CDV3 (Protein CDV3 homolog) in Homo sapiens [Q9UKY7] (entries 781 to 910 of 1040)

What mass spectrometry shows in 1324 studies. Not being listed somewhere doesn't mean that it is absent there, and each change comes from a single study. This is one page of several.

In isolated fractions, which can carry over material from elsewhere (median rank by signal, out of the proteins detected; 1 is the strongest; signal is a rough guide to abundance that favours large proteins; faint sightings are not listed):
- HS-5 cells, culture medium  no. 380 of 1900 (1 study)
- foreskin fibroblasts, cytoplasm  no. 670 of 5900 (1 study)
- MIA PaCa-2 cells, culture medium  no. 450 of 2600 (2 studies, 390 to 510)
- lung cancer cell lines, culture medium  no. 580 of 4100 (1 study)
- MDA-MB-231 cells, culture medium  no. 450 of 2500 (2 studies, 260 to 640)
- cancer-associated fibroblasts, culture medium  no. 580 of 4100 (1 study)
- fibroblasts, cytosol  no. 760 of 6100 (1 study)
- fibroblasts, cytosol (Homo sapiens with Murine respirovirus)  no. 750 of 5900 (1 study)
- KG-1a cells, SMA-resistant membranes  no. 500 of 2700 (1 study)
- U937 cells, culture medium  no. 470 of 2100 (1 study)
- HNSCC cell lines, culture medium  no. 590 of 3000 (1 study)
- HEK293 cells, culture medium  no. 540 of 2500 (1 study)
- pancreatic stellate cells, culture medium  no. 500 of 2100 (1 study)
- keratinocytes, culture medium  no. 450 of 1600 (1 study)
- HL-60 cells, nucleus  no. 510 of 1900 (1 study)
- HCT116 cells, cytoplasm  no. 650 of 3000 (2 studies, 500 to 800)
- adipose-derived mesenchymal stromal cells, culture medium  no. 760 of 3700 (2 studies, 260 to 1300)
- bone marrow mesenchymal stromal cells, culture medium  no. 560 of 1900 (1 study)
- naive pluripotent stem cells, chromatin  no. 970 of 5600 (1 study)
- MDS-L cells, nucleus  no. 640 of 2400 (1 study)
- HEK293F cells, cytoplasm  no. 1000 of 5700 (1 study)
- Huh7 cells, cytoplasm  no. 1000 of 5700 (1 study)
- 3D bone model, culture medium  no. 650 of 2300 (1 study)
- RKO cells, culture medium  no. 640 of 2200 (1 study)
- HD-MB03 cells, nucleus  no. 640 of 2200 (1 study)
- HUVEC, culture medium  no. 770 of 3100 (1 study)
- hippocampus, RIPA buffer extract  no. 890 of 4200 (1 study)
- HEK293 cells, nucleoplasm  no. 850 of 3700 (2 studies, 750 to 940)
- engineered vascular tissue, soluble extract  no. 1300 of 8100 (1 study)
- ASC52telo cells, extracellular vesicles  no. 890 of 3700 (1 study)
- HEK293T cells, extracellular vesicles  no. 940 of 4200 (1 study)
- HBEC34-KT cells, culture medium  no. 1100 of 5000 (1 study)
- BxPC-3 cells, culture medium  no. 760 of 2600 (1 study)
- iPSC-derived astrocytes, culture medium  no. 900 of 3100 (1 study)
- colorectal cancer organoids, culture medium  no. 1000 of 3700 (1 study)
- HEK293 cells, cytosol  no. 1000 of 3500 (1 study)
- Jurkat cells, extracellular vesicles  no. 1200 of 4600 (1 study)
- MDA-MB-231 cells, membranes  no. 1200 of 4300 (1 study)

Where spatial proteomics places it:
- cytoplasm  MRC-5 cells, fibroblasts, liver
- cytosol  NCI-H2009 cells, HFFF2 cells, THP-1 cells, iNeurons

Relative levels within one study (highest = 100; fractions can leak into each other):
- haematopoietic and lymphoid cancer cell lines 100, kidney cancer cell lines 36, large intestine cancer cell lines 34, stomach cancer cell lines 33, down to biliary tract cancer cell lines 15
- LCC2 cells 100, HCC1937 cells 54, HCC1954 cells 53, HCC1569 cells 48, down to HCC1187 cells 35
- T47D cells 100, HCC1143 cells 69, BT-20 cells 60, HCC38 cells 58, down to HCC1419 cells 30
- foreskin fibroblasts 100, induced pluripotent stem cells 46, embryoid bodies 45
- RKO cells 100, HT-29 cells 54, induced pluripotent stem cells 43
- SD-1 cells 100, NB4 cells 91, SET-2 cells 85, PL-21 cells 82, down to HL-60 cells 22
- MN-60 cells 100, TANOUE cells 67, HPB-ALL cells 64, CCRF-SB cells 58, down to MOLT-14 cells 34
- HUVEC 100, iPSC-derived endothelial cells 34, induced pluripotent stem cells 10
- fractions of trophectoderm stem cells: whole 100, extracellular vesicles 16, nanovesicles 2
- adipocytes 100, white adipose tissue 21, stromal vascular fraction 16
- U2OS cells 100, RPE1 cells 81, HCT116 cells 67, HEK293T cells 58
- PH5CH hepatocytes 100, Hep3B cells 89, Huh7 cells 65, HLE cells 65, down to PLC/PRF/5 cells 33
- A431 cells 100, BLM cells 79, NCI-H1975 cells 75, SK-MEL-147 cells 65, down to NCI-H2030 cells 40
- U266 cells extracellular vesicles 100, MM.1S cells extracellular vesicles 47, H929 cells extracellular vesicles 7
- SW1990 cells 100, PANC-1 cells 31, Panc 10.05 cells 23, AsPC-1 cells 20, down to HPAC cells 16
- PH5CH cells 100, Hep3B cells 89, Huh7 cells 66, HLE cells 65, down to PLC/PRF/5 cells 33
- PANC-1 cells 100, PANC-1 and stellate cell co-culture 92, pancreatic stellate cells 45
- JHOC-5 cells 100, NIH:OVCAR-3 cells 93, ES-2 cells 63, OVSAHO cells 61, down to A2780 cells 34
- bone marrow reticulocytes 100, reticulocytes 57, red blood cells 11
- NOMO-1 cells 100, MOLM-16 cells 47, K562 cells 46

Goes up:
- human A549-ACE2 cells; SARS-CoV-2 infection (24 h) vs uninfected: 1.3x (n=2)
- human A673 Ewing sarcoma cells with doxycycline-inducible EWSR1-FLI1 shRNA; doxycycline-induced EWSR1-FLI1 knockdown vs untreated: 2.2x (n=3)
- ascending colon biopsies from pediatric patients; Crohn's disease affected area vs control: 1.9x (n=32)
- ascending colon biopsies from pediatric patients; ulcerative colitis affected area vs control: 2.3x (n=30)
- primary human brain astrocytes cultured from healthy cortical tissue; SARS-CoV-2 infection vs mock: 1.4x (n=3)
- primary B cells isolated from human peripheral blood and cultured; EBV infection (14 days) vs uninfected: 1.5x (n=3)
- primary B cells isolated from human peripheral blood and cultured; EBV infection (28 days) vs uninfected: 1.5x (n=3)
- chromatin fraction of human BLaER1 cells; 24 h after induction vs uninduced, both DMSO vehicle: 1.5x (n=3)
- human bone marrow reticulocytes vs human circulating reticulocytes isolated from peripheral blood; bone marrow (immature) reticulocytes vs circulating reticulocytes: 1.7x (n=4)
- human Calu-3 cells; SARS-CoV-2 infection (24 h) vs mock: 2.2x (n=3)
- engineered cardiac microtissues from human embryonic stem cell-derived cardiomyocytes and fibroblasts; hESC-macrophage engraftment vs no macrophages, day 3: 1.5x (n=7)
- human CD4+ T cells isolated from blood and cultured in vitro; iTreg vs Th0 polarization, both at 5 days: 1.3x (n=3)
- human cerebral organoids derived from stem cells; day 25 vs day 0 of differentiation: 1.5x (n=4)
- colon tissue from colorectal cancer patients; colorectal cancer tumor vs adjacent normal tissue: 2.5x (n=45)
- embryoid bodies differentiated from human HS980 embryonic stem cells vs human HS980 embryonic stem cells; embryoid body differentiation vs undifferentiated stem cells: 1.6x (n=3)
- human EW-3 Ewing sarcoma cells with doxycycline-inducible EWSR1-ERG shRNA; doxycycline-induced EWSR1-ERG knockdown vs untreated: 1.6x (n=3)
- laser-microdissected epithelial cells from human fallopian tube lesions and high-grade serous carcinoma; invasive carcinoma vs FOXJ1-negative epithelium: 1.7x (n=6)
- human gingival fibroblasts cultured in vitro; HSV-1 infection 36 h vs 0 h: 1.6x (n=3)
- patient-derived GNS166 glioma stem cells cultured as adherent neural stem cell cultures; 5 µM FRB44 vs untreated: 1.8x (n=4)
- culture medium of human HaCaT keratinocytes; IL-1β vs vehicle control: 1.6x (n=5)
- human Huh7.5 hepatoma cells transduced with lentivirus; Zika virus infection vs mock, in empty-vector control cells: 1.7x (n=4)
- human Huh7.5 hepatoma cells transduced with lentivirus; dengue virus 2 infection vs mock, in empty-vector control cells: 2.1x (n=5)
- ileal biopsies from patients with Crohn's disease; ulcer edge vs paired non-involved tissue: 1.6x (n=8)
- induced hepatocytes differentiated from human iPSCs in culture vs human induced pluripotent stem cells; induced hepatocytes vs iPSCs, both control: 2x (n=5)
- human iPSC-derived endothelial cells vs human induced pluripotent stem cells; iPSC-derived endothelial cells (day 21) vs undifferentiated iPSCs: 3.3x (n=3)
- human induced pluripotent stem cells differentiated into keratinocytes in culture; passage 0 vs day 17 of differentiation: 2x (n=5)
- human Ff-I01 iPSCs differentiated into hepatocyte-like cells in 2D culture; day 21 of differentiation vs day 0 iPSCs: 1.6x (n=3)
- lysosomes isolated by Lyso-IP from human K562 CRISPRi cells (total lysosomal extract); ATP6V1E1 knockdown vs non-targeting control: 1.8x (n=3)
- liver tissue from patients with hepatocellular carcinoma; hepatocellular carcinoma tumor vs adjacent non-tumor tissue: 1.7x (n=124)
- liver tissue of hepatocellular carcinoma patients; hepatocellular carcinoma tumor vs matched adjacent non-tumor tissue: 4.6x (n=8)
- formalin-fixed paraffin-embedded liver tissue from patients with hepatocellular carcinoma; lymphocyte-rich hepatocellular carcinoma vs adjacent normal tissue: 2.3x (n=13)
- monocyte-derived myeloid cells from healthy human blood donors vs monocytes from healthy human blood donors; M1 macrophages vs monocytes: 1.8x (n=3)
- monocyte-derived myeloid cells from healthy human blood donors vs monocytes from healthy human blood donors; M2 macrophages vs monocytes: 2.3x (n=3)
- mitochondria isolated from human MCF-7 cells; hypoxia (1% O2) vs normoxia: 2.3x
- serum-free culture medium of human MDA-MB-231 breast cancer cells; palbociclib (7 days) vs DMSO: 1.4x (n=3)
- in vitro polarized macrophages derived from blood monocytes of healthy donors; M1 polarization (LPS + IFN-gamma) vs M2 polarization (IL-4 + IL-13): 1.6x (n=3)
- primary human myotubes differentiated in culture from skeletal muscle myoblasts in serum-free medium; IGF1 supplementation vs none, day 5 of differentiation: 1.8x (n=4)
- primary human myotubes differentiated in culture from skeletal muscle myoblasts in serum-free medium; IGF1 supplementation vs none, day 8 of differentiation: 1.5x (n=4)
- primary human myotubes differentiated in culture from skeletal muscle myoblasts in serum-free medium; IGF1 supplementation vs none, day 9 of differentiation: 1.5x (n=4)
- primary human myotubes differentiated in culture from skeletal muscle myoblasts in serum-free medium; day 10 vs day 1 of differentiation, without IGF1: 1.9x (n=4)
- primary human myotubes differentiated in culture from skeletal muscle myoblasts in serum-free medium; day 10 vs day 1 of differentiation, with IGF1: 2.2x (n=4)
- neural progenitor cells differentiated from human induced pluripotent stem cells vs human induced pluripotent stem cells; neural progenitor cells vs pluripotent stem cells: 1.9x (n=6)
- human PC-3 prostate cancer cells; long-term zinc treatment vs untreated: 1.9x (n=3)
- single human PC3 prostate cancer cells; cisplatin-induced drug-resistant cells vs parental: 2.9x (n=72)
- human induced pluripotent stem cell-derived retinal pigment epithelium monolayers; 12 h after enzymatic dissociation vs undissociated monolayer: 1.6x (n=3)
- human induced pluripotent stem cell-derived retinal pigment epithelium monolayers; 48 h after enzymatic dissociation vs undissociated monolayer: 1.7x (n=3)
- human pluripotent stem cells differentiating into cerebral organoids; 4 days vs 0 min of differentiation: 1.5x (n=4)
- human pluripotent stem cells differentiating into cerebral organoids; 8 days vs 0 min of differentiation: 1.3x (n=4)
- human CAPN2-knockout THP-1 cells; PMA (24 h) vs untreated, in CAPN2 knockout cells: 1.6x (n=4)
- tissue-engineered human veins; reconditioning with whole blood vs decellularized: 1.7x (n=15)

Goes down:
- human 1BR3-hTERT immortalized fibroblasts; 6 Gy irradiation (48 h) vs untreated, in PBRM1 knockout cells: 1.4x (n=2)
- human 22Rv1 prostate cancer cells vs human RWPE-1 benign prostate epithelial cells; 22Rv1 prostate cancer cells vs benign RWPE-1 cells, both in MEM: 2x (n=3)
- migrasomes purified from human 786-O renal carcinoma cells; ITM2B knockdown vs control: 1.9x (n=3)
- human A549 lung carcinoma cells (lysate); actinomycin D + nutlin-3a vs untreated: 2.4x (n=3)
- sorted CD14++CD16- classical blood monocytes of adults; ARDS vs healthy control: 4.1x (n=4)
- 10-week cortical organoids differentiated from human induced pluripotent stem cells vs human induced pluripotent stem cells (UCLiOO017-A-1 line); cortical organoids (IDMA medium) vs undifferentiated iPSCs: 2.5x (n=3)
- 10-week cortical organoids differentiated from human induced pluripotent stem cells vs human induced pluripotent stem cells (UCLiOO017-A-1 line); cortical organoids (BrainPhys medium) vs undifferentiated iPSCs: 6x (n=3)
- cultured human cells; STM METTL3 inhibitor vs DMSO: 1.4x (n=4)
- esophageal biopsies from humans; Barrett's esophagus vs normal esophagus: 2.6x (n=5)
- human HEK293T cells; chronic heat stress 39 °C for 4 days vs 37 °C, wild type: 1.6x (n=3)
- human HEK293T cells; MG132 vs DMSO in cysteine-free medium: 1.8x (n=4)
- human hiPSC-derived Ngn2-induced neurons vs human hiPSCs; Ngn2-induced neurons (18 days) vs hiPSCs: 1.5x (n=2)
- H9 human embryonic stem cells differentiating into induced neurons by NGN2 induction; day 8 vs day 0 of neuronal differentiation: 1.5x (n=2)
- H9 human embryonic stem cells differentiating into induced neurons by NGN2 induction; day 10 vs day 0 of neuronal differentiation: 1.6x (n=2)
- human iPSC-derived cells carrying doxycycline-inducible NGN2, cultured feeder-free; day 14 of neuronal induction vs undifferentiated iPSCs: 1.6x (n=3)
- human induced pluripotent stem cells 201B7 vs human dermal fibroblasts HDF1388 in culture; iPSC 201B7 vs parental dermal fibroblasts: 3.2x (n=3)
- small extracellular vesicles from the supernatant of human iPSC-derived astrocytes; JC polyomavirus infection (day 21) vs mock infection: 1.8x (n=4)
- human iPSC-derived cardiomyocytes; day 60 vs day 5 of maturation, cTnC D65A mutant: quantified only in D65A day 5 (n=3)
- human KOLF2.1J iPSCs differentiated into neurons in culture; day 3 of neuronal differentiation vs undifferentiated iPSCs: 1.9x (n=5)
- human KOLF2.1J iPSCs differentiated into neurons in culture; day 7 of neuronal differentiation vs undifferentiated iPSCs: 2.7x (n=5)